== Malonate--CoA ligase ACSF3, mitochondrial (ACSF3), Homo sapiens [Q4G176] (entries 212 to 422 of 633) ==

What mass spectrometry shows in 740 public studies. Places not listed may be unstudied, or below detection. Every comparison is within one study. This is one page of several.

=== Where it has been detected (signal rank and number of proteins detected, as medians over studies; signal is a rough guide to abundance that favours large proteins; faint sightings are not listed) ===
- T-ALL cells — #3000 of 7500 (1 study)
- A2780 cells — #3000 of 7600 (2 studies, 2600 to 3400)
- OPM-2 cells — #3100 of 8100 (1 study)
- fibroblasts — #2800 of 6800 (3 studies, 2600 to 3800)
- MEG-01 cells — #3000 of 7300 (2 studies, 2600 to 3300)
- liver sinusoidal endothelial cells — #2900 of 6800 (1 study)
- thyroid gland — #2200 of 4000 (1 study)
- colon mucosa — #2100 of 3700 (4 studies, 1600 to 3000)
- MDA-MB-231-LM2 cells — #2600 of 5600 (1 study)
- skeletal muscle myotubes — #2100 of 3600 (1 study)
- LGG275 astrocytoma cells — #2500 of 5300 (1 study)
- OCI-AML3 cells — #2500 of 5200 (2 studies, 2100 to 2900)
- UPMM3 cells — #2000 of 3200 (1 study)
- ARPE-19 cells — #3200 of 8300 (1 study)
- retinal pigment epithelium — #3000 of 7100 (1 study)
- Caco-2 cells (Homo sapiens with Severe acute respiratory syndrome coronavirus 2) — #2800 of 6300 (2 studies, 2300 to 3300)
- melanoma — #2700 of 6100 (2 studies, 2100 to 3400)
- synovial membrane — #2900 of 7000 (1 study)
- SUM159PT cells — #2800 of 6400 (3 studies, 2000 to 4300)
- TEX cells — #2900 of 6800 (1 study)
- Calu-3 cells (Homo sapiens with Severe acute respiratory syndrome coronavirus 2) — #3000 of 7400 (3 studies, 2900 to 3200)
- hippocampal graft (Homo sapiens with Mus musculus) — #3100 of 7600 (1 study)
- THP-1 cells — #2800 of 6000 (11 studies, middle half 2000 to 3500)
- OCI-AML5 cells — #2700 of 5900 (1 study)
- OCI-AML2 cells — #2600 of 5200 (2 studies, 2100 to 3100)
- NB4 cells — #2500 of 4900 (2 studies, 2000 to 2900)
- pericytes (Homo sapiens with Severe acute respiratory syndrome coronavirus 2) — #2900 of 6500 (1 study)
- PC-3 cells — #3000 of 6900 (7 studies, 1900 to 4000)
- UPMM2 cells — #2000 of 3000 (1 study)
- C3A cells — #2100 of 3400 (1 study)
- BxPC-3 cells — #2100 of 3400 (2 studies)
- T2 cells — #2500 of 4700 (1 study)
- NALM-6 cells — #3200 of 8100 (1 study)
- MDA-MB-468 cells — #2900 of 6700 (3 studies, 2500 to 3100)
- skeletal muscle — #2400 of 4400 (4 studies, 2200 to 2800)
- pericytes (Homo sapiens with Human immunodeficiency virus 1 with Severe acute respiratory syndrome coronavirus 2) — #2900 of 6500 (1 study)
- KG-1a cells — #2800 of 6000 (1 study)
- endometrium — #2300 of 4000 (1 study)
- SF188 cells — #1900 of 2800 (1 study)
- ML-2 cells — #2800 of 5800 (1 study)
- medulloblastoma — #3200 of 7700 (2 studies, 3000 to 3400)
- skull — #2600 of 5100 (1 study)
- LS180 cells — #3800 of 11000 (1 study)
- BE(2)-C cells — #3200 of 7400 (1 study)
- SK-N-BE(2) cells — #3000 of 6600 (2 studies, 2700 to 3300)
- THP-1 macrophages (Homo sapiens with Vaccinia virus) — #3100 of 7200 (1 study)
- HEK293 cells — #3100 of 7100 (27 studies, middle half 2600 to 3700)
- SIG-M5 cells — #2800 of 5800 (1 study)
- H1299 cells — #3200 of 7500 (2 studies, 1800 to 4600)
- breast tumor — #2500 of 4700 (4 studies, 1900 to 2700)
- colorectal cancer organoids — #2900 of 6300 (2 studies, 2400 to 3500)
- LS1034 cells — #3300 of 7900 (1 study)
- MNT-1 cells — #2800 of 5800 (2 studies, 2000 to 3700)
- AsPC-1 cells — #3000 of 6700 (1 study)
- SK-OV-3 cells — #2300 of 3900 (2 studies, 1500 to 3200)
- SK-MEL-28 cells — #3900 of 11000 (1 study)
- ovarian tumor — #3200 of 7300 (3 studies, 2800 to 4700)
- organotypic epidermis — #3100 of 6700 (1 study)
- OV231 cells — #3200 of 7200 (1 study)
- paraganglioma — #2200 of 3500 (1 study)
- aortic smooth muscle cells — #2700 of 5300 (1 study)
- Caco-2 cells — #2700 of 5200 (5 studies, 1000 to 3300)
- medulloblastoma tumor — #3400 of 8300 (1 study)
- sperm — #3100 of 6800 (2 studies, 2800 to 3400)
- OVCAR-8 cells — #3000 of 6300 (2 studies)
- lung — #3500 of 8800 (3 studies, 2300 to 4100)
- EOL-1 cells — #2900 of 5900 (1 study)
- KCNR cells — #3500 of 8700 (1 study)
- hepatic stellate cells — #3000 of 6400 (1 study)
- fibroblasts (Homo sapiens with human cytomegalovirus) — #3100 of 6600 (1 study)
- bone marrow stromal stem cells — #2300 of 3700 (1 study)
- Mast97 cells — #3600 of 8700 (1 study)
- RS4;11 cells — #2900 of 5800 (1 study)
- pelvis — #2800 of 5400 (1 study)
- PNT1A cells — #2800 of 5300 (1 study)
- 143B cells — #2600 of 4500 (1 study)
- diffuse intrinsic pontine glioma cells — #2200 of 3300 (1 study)
- Kasumi-1 cells — #2600 of 4500 (3 studies, 2400 to 2900)
- HEK293T cells — #3200 of 7000 (22 studies, middle half 2900 to 3800)
- temporal cortex — #2700 of 4800 (2 studies, 2600 to 2800)
- Panc 10.05 cells — #2900 of 5500 (1 study)
- bone marrow mesenchymal stem cells — #2900 of 5500 (2 studies, 1800 to 4000)
- hippocampus — #2700 of 4700 (2 studies, 2500 to 2900)
- HaCaT cells — #3300 of 7100 (4 studies, 1500 to 4100)
- SK-BR-3 cells — #2900 of 5600 (1 study)
- endothelial colony forming cells — #3600 of 8300 (1 study)
- HEK293T cells (Homo sapiens with Severe acute respiratory syndrome coronavirus 2) — #2900 of 5200 (1 study)
- MDA-MB-415 cells — #2500 of 4000 (1 study)
- breast — #3000 of 5900 (1 study)
- 22Rv1 cells — #3100 of 6000 (4 studies, 2500 to 3200)
- SH-SY5Y cells — #3600 of 8000 (10 studies, middle half 2900 to 3900)
- MM.1S cells — #3300 of 6800 (5 studies, 2800 to 3800)
- MAST109 cells — #3700 of 8700 (1 study)
- A673 cells — #3200 of 6300 (1 study)
- HL-60 cells — #2900 of 5300 (3 studies, 2200 to 3100)
- HT-1080 cells — #3700 of 8500 (2 studies, 3600 to 3800)
- LNCaP cells — #3200 of 6300 (5 studies, 1300 to 3500)
- KM12 cells — #3000 of 5500 (2 studies, 1600 to 4300)
- colorectal tumor — #3100 of 6100 (3 studies, 2300 to 3300)
- gastric cancer cell lines — #3500 of 7500 (1 study)
- intestinal organoid monolayers (Homo sapiens with microbial community) — #3200 of 6300 (1 study)
- T-REx-293 cells — #3800 of 8900 (1 study)
- HT-29 cells — #3500 of 7500 (5 studies, 2200 to 4900)
- activated CD4+ T cells — #2400 of 3400 (1 study)
- cancer-associated fibroblasts — #3300 of 6700 (2 studies, 2600 to 4100)
- 1321N1 cells — #4200 of 11000 (1 study)
- NCI-H2030 cells — #3200 of 6200 (1 study)
- ileum — #2400 of 3500 (1 study)
- NCI-H1975 cells — #3600 of 7900 (1 study)
- vertebra — #3100 of 5700 (1 study)
- brainstem — #2600 of 4000 (1 study)
- bone marrow mesenchymal stromal cells — #3100 of 5800 (1 study)
- H4 cells — #2900 of 5100 (1 study)
- temporal lobe — #2500 of 3800 (1 study)
- H441 cells — #3600 of 7600 (3 studies, 1900 to 5100)
- hTERT RPE-1 cells — #3500 of 7100 (1 study)
- SW620 cells — #3500 of 7300 (2 studies, 2900 to 4200)
- K562 cells — #3300 of 6200 (17 studies, middle half 2800 to 3600)
- dermal microvascular endothelial cells — #3400 of 6700 (2 studies, 2800 to 4000)
- U937 cells — #3000 of 5400 (6 studies, 2200 to 3300)
- A375 cells — #3300 of 6200 (8 studies, middle half 3000 to 3600)
- cardiac organoids — #2900 of 5000 (2 studies, 2000 to 3900)
- stem cell-derived islets — #2900 of 4700 (1 study)
- colon cancer cells — #3300 of 6100 (1 study)
- iPSC-derived myoblasts — #3200 of 5700 (1 study)
- substantia nigra — #3000 of 5000 (2 studies)
- ovarian clear cell carcinoma cells — #3300 of 6100 (1 study)
- parietal cortex — #2600 of 3700 (1 study)
- A549 cells — #3400 of 6700 (22 studies, middle half 2800 to 4000)
- SU.86.86 cells — #3700 of 7900 (1 study)
- HaCaT cells (Homo sapiens with Human alphaherpesvirus 1) — #3200 of 5800 (1 study)
- MDA-MB-231 cells — #3400 of 6600 (11 studies, middle half 2500 to 4300)
- skin — #3000 of 5000 (2 studies, 2800 to 3200)
- urinary bladder — #2900 of 4600 (1 study)
- cultured breast cell line — #3500 of 6900 (1 study)
- cortical organoids — #3200 of 5500 (2 studies, 2800 to 3500)
- PANC-1 cells — #3800 of 7800 (3 studies, 3600 to 5000)
- A-498 cells — #3700 of 7400 (1 study)
- SW1990 cells — #3600 of 7000 (1 study)
- synovial fibroblasts — #3300 of 6000 (1 study)
- HCCLM3 cells — #3300 of 5800 (1 study)
- cerebral organoids — #3600 of 6800 (3 studies, 1900 to 4000)
- aortic endothelial cells — #3400 of 6100 (2 studies, 2300 to 4500)
- skin organoid epidermis — #3600 of 7100 (1 study)
- HCC1937 cells — #2800 of 4100 (1 study)
- SNU-C5 cells (Homo sapiens with Escherichia coli) — #4200 of 9100 (1 study)
- AGS cells — #3500 of 6400 (2 studies)
- soleus muscle — #3000 of 4700 (2 studies, 1900 to 4000)
- T cells — #2800 of 4000 (3 studies, 1100 to 2800)
- Mono-Mac-6 cells — #3400 of 6000 (1 study)
- lymphoma cell lines — #4200 of 9100 (1 study)
- MM6 cells — #3400 of 5900 (1 study)
- SK-MEL-239 cells — #3000 of 4700 (1 study)
- SKM-1 cells — #3400 of 6000 (1 study)
- induced neurons — #3800 of 7600 (3 studies, 2800 to 4700)
- placenta barrier model — #3700 of 7000 (1 study)
- SW480 cells — #3800 of 7400 (6 studies, 1700 to 5300)
- HFF-1 cells (Homo sapiens with Human betaherpesvirus 5) — #3100 of 5100 (1 study)
- Ewing sarcoma xenograft tumors (Homo sapiens with Mus musculus) — #3300 of 5600 (1 study)
- mesangial cells — #3700 of 6800 (1 study)
- HFFF2 cells (Homo sapiens with Human betaherpesvirus 5) — #3700 of 6800 (1 study)
- pancreatic duct-like organoids — #3100 of 5000 (2 studies, 2400 to 3900)
- brain microvascular endothelial cells — #3300 of 5300 (3 studies, 3100 to 3700)
- SNU-C5 cells — #4000 of 8000 (1 study)
- prostate cancer cells — #4400 of 9600 (1 study)
- HFF-1 cells — #3800 of 7200 (2 studies, 3600 to 4000)
- EA.hy926 cells — #4000 of 7900 (2 studies, 3600 to 4400)
- frontal cortex — #3200 of 5100 (2 studies, 1700 to 4700)
- giant cell tumor of bone cells — #3800 of 7000 (1 study)
- PSN1 cells — #4200 of 8900 (1 study)
- PLB-985 cells — #3500 of 5900 (1 study)
- embryonic stem cells — #4000 of 8100 (4 studies, 3300 to 4900)
- OECM-1 cells — #3700 of 6700 (1 study)
- mesenchymal stem cells — #3700 of 6900 (2 studies, 3300 to 4200)
- liver endothelial cells — #4100 of 8400 (1 study)
- MEL202 R625G-DEG cells — #4000 of 7900 (1 study)
- HFFF-TERT fibroblasts (Homo sapiens with Human betaherpesvirus 5) — #3800 of 7000 (2 studies, 3000 to 4500)
- iPSC-derived astrocytes (Homo sapiens with JC polyomavirus) — #3900 of 7600 (1 study)
- osteosarcoma cells — #3800 of 7100 (1 study)
- mammary epithelial and breast cancer cell lines — #3000 of 4300 (1 study)
- iPSC-derived neurons — #4100 of 8100 (3 studies, 2800 to 5200)
- MOLT-4 cells — #3400 of 5600 (2 studies, 3000 to 3900)
- VCaP cells — #3900 of 7100 (1 study)
- HEK293A cells — #3100 of 4400 (1 study)
- blastocyst — #3500 of 5800 (1 study)
- lentoid bodies — #4300 of 8700 (1 study)
- osteoblasts — #3900 of 7100 (1 study)
- HUVEC — #4400 of 8900 (2 studies, 3900 to 4900)
- DLD-1 cells — #4100 of 7800 (4 studies, 2600 to 4800)
- lung tumor — #3200 of 4700 (3 studies, 2200 to 4300)
- THP-1 macrophages — #3500 of 5600 (4 studies, 2800 to 3600)
- head and neck squamous cell carcinoma tumor — #4500 of 9200 (1 study)
- HFFF2 cells — #3800 of 6700 (1 study)
- 1BR3-hTERT cells — #4000 of 7400 (1 study)
- LM3 cells — #3400 of 5300 (1 study)
- GP2d cells — #3700 of 6200 (1 study)
- glioma stem cells — #4300 of 8500 (2 studies, 4200 to 4500)
- Ewing sarcoma cells — #4000 of 7300 (1 study)
- HEK293 Flp-In cells — #4300 of 8400 (1 study)
- foreskin fibroblasts — #4000 of 7200 (1 study)
- cardiac endothelial cells — #4300 of 8400 (1 study)
- U2OS cells — #4300 of 8300 (4 studies, 4100 to 4900)
- 2-cell embryo — #3700 of 6100 (1 study)
- tumor pericytes — #3600 of 5600 (1 study)
- SK-MEL-2 cells — #3900 of 6600 (1 study)
- trophectoderm-like cells — #4500 of 8600 (1 study)
- HPAF-II cells — #3400 of 4900 (1 study)
- ME-1 cells — #3700 of 5800 (1 study)
- DKFZ-BT66 cells — #3700 of 5700 (1 study)
- telencephalic organoids — #3700 of 5900 (1 study)
- blood outgrowth endothelial cells — #4400 of 8300 (1 study)